Octacosanoic acid

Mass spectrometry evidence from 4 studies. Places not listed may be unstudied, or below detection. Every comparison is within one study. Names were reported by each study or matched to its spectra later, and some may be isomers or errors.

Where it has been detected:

  eggs (Aedes albopictus); 1 study
  leaf (Oryza sativa); 1 study
  leaf (Panicum maximum); 1 study
  anther (Zea mays); 1 study

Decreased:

  fourth leaves of 8-day-old rice (Oryza sativa Japonica cv. Kitaake) plants | MIPS (RINO1) overexpression vs wild type, 6 h in MS solution without NaCl | 1.7x (n=6)
  fourth leaves of 8-day-old rice (Oryza sativa Japonica cv. Kitaake) plants | MIPS (RINO1) overexpression vs wild type, 12 h in MS solution without NaCl | 1.8x (n=6)